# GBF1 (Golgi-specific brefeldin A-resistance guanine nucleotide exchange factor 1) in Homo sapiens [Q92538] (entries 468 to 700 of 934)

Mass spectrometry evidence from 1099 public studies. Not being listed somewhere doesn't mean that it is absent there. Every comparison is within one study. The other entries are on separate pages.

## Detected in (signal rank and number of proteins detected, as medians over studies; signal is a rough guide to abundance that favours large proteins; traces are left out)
- SK-MEL-2 cells | #2400 of 6600 (1 study)
- SW620 cells | #2400 of 6700 (4 studies, 2200 to 3100)
- adrenal medulla | #1500 of 2400 (1 study)
- AC16 cells (Homo sapiens with Severe acute respiratory syndrome coronavirus 2) | #2000 of 4400 (1 study)
- AML blasts | #2300 of 5800 (2 studies, 2000 to 2600)
- pancreatic cancer cells | #2400 of 6300 (3 studies, 1200 to 2600)
- BLM cells | #2600 of 7700 (1 study)
- HT-29 cells | #2600 of 7500 (5 studies, 1700 to 3400)
- MOLM-13 cells | #2300 of 5800 (3 studies, 1700 to 2400)
- 786-O cells | #1400 of 2200 (1 study)
- iPS cells | #2000 of 4300 (3 studies, 1800 to 2700)
- umbilical vein endothelial cells | #2300 of 5600 (4 studies, 1700 to 2700)
- IMR-90 cells | #2600 of 7500 (1 study)
- monocytes | #1800 of 3400 (2 studies, 950 to 2600)
- iPSC-derived midbrain progenitor cells | #2500 of 6700 (1 study)
- nasal epithelium ALI culture (Homo sapiens with Severe acute respiratory syndrome coronavirus 2) | #2000 of 4300 (1 study)
- CD34+ hematopoietic stem/progenitor cells | #2600 of 7000 (1 study)
- granulosa cells | #2100 of 4600 (3 studies, 1100 to 2600)
- ES-2 cells | #2100 of 4800 (1 study)
- ovarian carcinoma | #2000 of 4400 (1 study)
- cytotrophoblast progenitor cells | #1700 of 2900 (1 study)
- ECRF24 cells | #1800 of 3300 (1 study)
- SK-MEL-239 cells | #2100 of 4700 (1 study)
- breast cell lines | #1500 of 2300 (1 study)
- THP-1 cells | #2200 of 5000 (16 studies, middle half 1600 to 2600)
- IGROV1 cells | #2200 of 5200 (1 study)
- induced regulatory T cells | #1800 of 3500 (1 study)
- QH cells | #1900 of 3500 (1 study)
- jejunal enteroids | #2600 of 6700 (1 study)
- SK-HEP-1 cells | #1900 of 3600 (1 study)
- iPSC-derived macrophages | #2300 of 5300 (3 studies, 960 to 3100)
- SU-DIPGXIII cells | #1600 of 2600 (1 study)
- CFPAC-1 cells | #1500 of 2200 (2 studies, 1400 to 1500)
- Flp-In T-REx 293 cells | #2900 of 8300 (1 study)
- cortical organoids | #2200 of 4900 (4 studies, 880 to 2500)
- Burkitt lymphoma tumor | #2200 of 4900 (1 study)
- H460 cells | #2600 of 6500 (1 study)
- conventional CD4+ T cells | #1700 of 3000 (1 study)
- naive T cells | #2300 of 5400 (1 study)
- regulatory T cells | #1800 of 3100 (1 study)
- honeycomb cyst airway | #1900 of 3500 (1 study)
- low-grade serous ovarian carcinoma cell lines | #2400 of 5500 (1 study)
- skull | #2100 of 4200 (2 studies, 2000 to 2200)
- prefrontal cortex | #3000 of 8500 (1 study)
- PL45 cells | #1600 of 2500 (1 study)
- CD8+ T cells | #1700 of 2900 (1 study)
- SK-OV-3 cells | #2300 of 4800 (3 studies, 1800 to 2700)
- skin | #2100 of 4100 (6 studies, 780 to 2600)
- colon cancer cells | #2500 of 6100 (1 study)
- iPSC-derived neurons | #2700 of 6900 (5 studies, 1400 to 4100)
- brain organoids (Homo sapiens with Oropouche virus) | #2400 of 5200 (1 study)
- CHLA-266 cells | #1700 of 2700 (1 study)
- trophectoderm-like cells | #3100 of 8600 (1 study)
- colon goblet cells | #2700 of 6800 (1 study)
- A2780 cells | #2800 of 7300 (3 studies, 2500 to 2900)
- KURAMOCHI cells | #2300 of 5100 (1 study)
- Mast97 cells | #3100 of 8700 (1 study)
- hepatocytes | #2200 of 4600 (4 studies, 1800 to 2500)
- T cells | #2200 of 4400 (5 studies, 1500 to 2300)
- aortic smooth muscle cells | #2400 of 5300 (1 study)
- jejunal mucosa | #2700 of 6400 (1 study)
- ACH-3P cells | #1700 of 2600 (1 study)
- HMEC-1 cells | #1900 of 3300 (1 study)
- OCI cells | #1700 of 2600 (1 study)
- monocyte-derived macrophages | #2500 of 5700 (6 studies, 1500 to 3900)
- skin organoid epidermis | #2800 of 7100 (1 study)
- breast | #2700 of 6600 (2 studies, 2100 to 3300)
- brown adipocytes | #1800 of 3100 (1 study)
- MEG-01 cells | #2900 of 7300 (2 studies, 2200 to 3500)
- SW48 cells | #1900 of 3400 (1 study)
- A431 cells | #3000 of 8000 (2 studies, 2000 to 4000)
- BE(2)-C cells | #2900 of 7400 (1 study)
- MOLT-16 cells | #2000 of 3400 (1 study)
- N/TERT-1 keratinocytes | #2800 of 6900 (1 study)
- SKOV3-IP1 cells | #2700 of 6300 (1 study)
- limbal epithelial stem cells | #2200 of 4100 (1 study)
- SW1463 cells | #3100 of 8600 (1 study)
- liver | #2400 of 4900 (13 studies, middle half 2000 to 2600)
- colorectal adenoma | #2500 of 5200 (2 studies, 1800 to 3100)
- neuroepithelial stem cells | #1900 of 3200 (1 study)
- HPAF-II cells | #2400 of 4900 (1 study)
- MAST109 cells | #3200 of 8700 (1 study)
- monocyte-derived mature dendritic cells (Homo sapiens with Human alphaherpesvirus 2) | #2100 of 3900 (1 study)
- LGG275 astrocytoma cells | #2500 of 5300 (1 study)
- HK-2 cells (Homo sapiens with Severe acute respiratory syndrome coronavirus 2) | #2300 of 4300 (1 study)
- differentiated neurons | #2000 of 3200 (1 study)
- Hs 766T cells | #1800 of 2700 (1 study)
- skull bone marrow | #2300 of 4300 (1 study)
- Expi293F cells | #2000 of 3400 (1 study)
- K562 cells | #2700 of 6200 (19 studies, middle half 1800 to 3000)
- SH-SY5Y cells | #3000 of 7500 (12 studies, middle half 2700 to 3300)
- H9 embryonic stem cells | #2400 of 4600 (1 study)
- placental villi (Homo sapiens with Zika virus) | #2000 of 3200 (1 study)
- internal thoracic artery endothelial cells | #1900 of 3000 (1 study)
- AGS cells | #2500 of 5300 (3 studies, 2300 to 2700)
- ileum | #2100 of 3500 (1 study)
- peripheral blood leukemia cells | #2600 of 5600 (3 studies, 2200 to 3000)
- OVSAHO cells | #2500 of 5000 (1 study)
- lung tumor | #2400 of 4700 (5 studies, 710 to 3500)
- CaOV3 cells | #2500 of 5000 (1 study)
- blood neutrophils | #2200 of 4000 (7 studies, 1200 to 2600)
- MDA-MB-415 cells | #2300 of 4000 (1 study)
- CD4+ T cells | #3100 of 7700 (2 studies, 2700 to 3600)
- placental villi | #2000 of 3200 (1 study)
- Huh7 xenograft tumor (Homo sapiens with Mus musculus) | #2400 of 4400 (1 study)
- skin tumor | #2900 of 6500 (1 study)
- dentate gyrus | #2500 of 4900 (1 study)
- HEK293 Flp-In cells | #3300 of 8400 (1 study)
- liver metastasis | #3000 of 7000 (1 study)
- cardiac microtissue | #2100 of 3300 (1 study)
- stem cell-derived islets | #2500 of 4700 (1 study)
- iPSC-derived podocytes | #2100 of 3400 (1 study)
- white matter | #3000 of 6900 (1 study)
- A375R cells | #2700 of 5600 (1 study)
- peripheral blood AML blasts | #2700 of 5500 (1 study)
- NIH:OVCAR-3 cells | #2600 of 4900 (1 study)
- LOUCY cells | #2200 of 3600 (1 study)
- HFF-1 cells (Homo sapiens with Monkeypox virus) | #2000 of 3000 (1 study)
- HSB-2 cells | #2100 of 3300 (1 study)
- SEM cells | #3300 of 8100 (1 study)
- diffuse intrinsic pontine glioma cells | #2300 of 4100 (1 study)
- PEER cells | #2100 of 3400 (1 study)
- C3A cells | #2200 of 3400 (1 study)
- skin mast cells | #2000 of 2900 (1 study)
- right atrium | #2600 of 5200 (1 study)
- RPMI-8226 cells | #2900 of 6200 (2 studies, 2000 to 3800)
- CD8+ T cell clones | #2000 of 2800 (1 study)
- SW480 cells | #3200 of 7400 (6 studies, 470 to 3800)
- pheochromocytoma cells | #2200 of 3600 (1 study)
- thyroid gland | #2400 of 4100 (2 studies, 2100 to 2600)
- head and neck squamous cell carcinoma tumor | #3600 of 9200 (1 study)
- KARPAS-45 cells | #2200 of 3400 (1 study)
- SUP-T1 cells | #2100 of 3100 (1 study)
- kidney | #2500 of 4500 (3 studies, 2200 to 2600)
- mature monocyte-derived dendritic cells (Homo sapiens with human herpesvirus 2) | #2300 of 3800 (1 study)
- monocyte-derived mature dendritic cells | #2300 of 3900 (1 study)
- adipose tissue mast cells | #2000 of 3000 (1 study)
- iPSC-derived cortical neurons | #2800 of 5500 (2 studies, 2200 to 3400)
- transplanted colon organoids | #2600 of 4700 (1 study)
- microglia | #3200 of 7200 (1 study)
- HCC1937 cells | #2400 of 4100 (1 study)
- pelvis bone marrow | #2800 of 5500 (1 study)
- brain | #2900 of 5700 (2 studies, 2600 to 3200)
- mature monocyte-derived dendritic cells | #2400 of 3800 (1 study)
- neuroblastoma cells | #2400 of 3800 (1 study)
- CCRF-CEM cells | #2400 of 3600 (1 study)
- neural progenitor cells | #3300 of 7300 (3 studies, 2900 to 3500)
- monocyte-derived mature dendritic cells (Homo sapiens with Human alphaherpesvirus 1) | #2500 of 3900 (1 study)
- skeletal muscle | #2700 of 4700 (3 studies, 860 to 3100)
- nasal mucosa | #2500 of 4000 (1 study)
- mammary epithelial and breast cancer cell lines | #2600 of 4300 (1 study)
- perirhinal cortex | #2800 of 4900 (1 study)
- AML cells | #3000 of 5800 (4 studies, 480 to 4000)
- KCNR cells | #3700 of 8700 (1 study)
- thoracic aorta | #3300 of 6800 (1 study)
- telencephalic organoids | #3100 of 5900 (1 study)
- HCT-15 cells | #3100 of 5900 (2 studies, 2100 to 4000)
- frontal cortex | #2300 of 3300 (1 study)
- hippocampus | #3000 of 5300 (1 study)
- left ventricle | #3200 of 6200 (3 studies, 2000 to 3400)
- HEK293A cells | #2700 of 4400 (1 study)
- PEO1 cells | #3200 of 6300 (1 study)
- neutrophils | #2600 of 3900 (2 studies, 1800 to 3300)
- NCI-H660 cells | #4000 of 9500 (1 study)
- QBI-293 cells | #3500 of 7000 (1 study)
- kidney tubules | #2900 of 5000 (1 study)
- intermediate monocytes | #2700 of 4100 (1 study)
- CuFi-5 cells | #2500 of 3700 (1 study)
- iPSC-derived midbrain dopaminergic neurons | #3500 of 6800 (2 studies, 2000 to 5000)
- urinary bladder | #2900 of 4600 (1 study)
- peripheral blood leukocytes | #2700 of 4100 (1 study)
- leukemic stem/progenitor cells | #3800 of 7800 (1 study)
- colorectal tumor | #3100 of 5100 (4 studies, 1600 to 4100)
- MD55A3 cells | #3800 of 7700 (1 study)
- CD4+ CAR-T cells | #3100 of 5100 (1 study)
- myocardium | #3300 of 6000 (1 study)
- OV231 cells | #3700 of 7200 (1 study)
- CD34+ bone marrow cells | #2800 of 4100 (1 study)
- SK-N-BE(2)-C cells | #3000 of 4700 (1 study)
- NBL-S cells | #2700 of 3900 (1 study)
- cardiac organoids | #3200 of 5200 (2 studies, 2700 to 3700)
- SK-N-SH cells (Homo sapiens with Severe acute respiratory syndrome coronavirus 2) | #3000 of 4600 (1 study)
- 143B cells | #3000 of 4500 (1 study)
- iPSC-derived cardiomyocyte differentiation culture | #3000 of 4400 (1 study)
- NT2-D1 cells | #3200 of 4800 (1 study)
- entorhinal cortex | #3300 of 4800 (1 study)
- mobilized peripheral blood CD34+ cells | #4400 of 8300 (1 study)
- blastocyst | #3600 of 5800 (1 study)
- interventricular septum | #3600 of 5400 (1 study)
- Merkel cell carcinoma xenograft tumor (Homo sapiens with Mus musculus) | #5100 of 11000 (1 study)
- cerebral cortex | #3800 of 5600 (3 studies, 3600 to 4300)
- double-positive cells | #3900 of 5800 (1 study)
- neurons | #4000 of 5800 (1 study)
- hippocampal graft (Homo sapiens with Mus musculus) | #5000 of 7600 (1 study)

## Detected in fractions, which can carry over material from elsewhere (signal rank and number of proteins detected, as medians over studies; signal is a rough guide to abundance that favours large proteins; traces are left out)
- Huh7 cells, cytoplasm | #180 of 5700 (1 study)
- plasma cells, cell surface | #150 of 3500 (1 study)
- HEK293T cells, REEP5-positive ER membrane vesicles | #180 of 3700 (1 study)
- fibroblasts, cytosol | #240 of 6100 (1 study)
- fibroblasts, cytosol (Homo sapiens with Murine respirovirus) | #260 of 5900 (1 study)
- HEK293T cells, microsomes | #300 of 6400 (1 study)
- HepG2 cells, mitochondria | #180 of 1700 (1 study)
- HEK293T cells, SEC61b-positive ER membrane vesicles | #210 of 1700 (1 study)
- MDA-MB-231 cells, sheddome supernatant | #280 of 2100 (1 study)
- brain microvascular endothelial cells, culture medium | #310 of 1700 (1 study)
- SHEP21N cells, membranes | #440 of 3200 (1 study)
- MM.1S cells, cell surface | #470 of 2900 (1 study)
- U2OS cells, mitochondria | #430 of 2100 (1 study)
- fibroblasts, organelles (Homo sapiens with Murine respirovirus) | #760 of 6700 (1 study)
- HEK293T cells, FUS droplets | #460 of 2400 (1 study)
- fibroblasts, organelles | #840 of 6700 (1 study)
- kidney organoids, extracellular matrix | #620 of 3500 (1 study)
- foreskin fibroblasts, cytoplasm | #820 of 5900 (1 study)
- metastatic melanoma tissue, extracellular vesicles | #850 of 6000 (1 study)
- A549 cells, early endosomes (Homo sapiens with Influenza A virus) | #960 of 7400 (1 study)
- rhabdomyosarcoma cells, membranes | #790 of 4500 (1 study)
- AMO-1 cells, cell surface | #700 of 3300 (2 studies, 570 to 820)
- LNCaP cells, extracellular vesicles | #800 of 3800 (1 study)
- PANC-1 cells, extracellular vesicles | #710 of 2500 (1 study)
- HCT116 cells, cytoplasm | #750 of 2700 (1 study)
- PC-3 cells, extracellular vesicles | #890 of 3600 (1 study)
- HEK293 cells, cytosol | #910 of 3500 (1 study)
- glioblastoma cells, mitochondria-associated membranes | #1500 of 7500 (1 study)
- K562 cells, NP-40-soluble fraction | #1400 of 5400 (1 study)
- IMR-90 cells, insoluble fraction | #1700 of 7300 (1 study)
- naive pluripotent stem cells, chromatin | #1600 of 5600 (1 study)
- HEK293F cells, cytoplasm | #1700 of 5700 (1 study)
- fibroblasts, nucleus (Homo sapiens with Murine respirovirus) | #1800 of 6600 (1 study)
- engineered vascular tissue, soluble extract | #2000 of 8100 (1 study)
- fibroblasts, nucleus | #1800 of 6600 (1 study)

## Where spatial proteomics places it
- cytosol | NCI-H1975 cells, HEK293 cells, THP-1 cells, iPSC-CMs, A549 cells

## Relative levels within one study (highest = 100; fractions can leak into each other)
- T47D cells 100, MDA-MB-157 cells 77, HCC1419 cells 69, CAL-51 cells 68, down to BT-20 cells 55
- hepatic stellate cells 100, liver sinusoidal endothelial cells 74, hepatocytes 40, Kupffer cells 17
- foreskin fibroblasts 100, embryoid bodies 53, induced pluripotent stem cells 46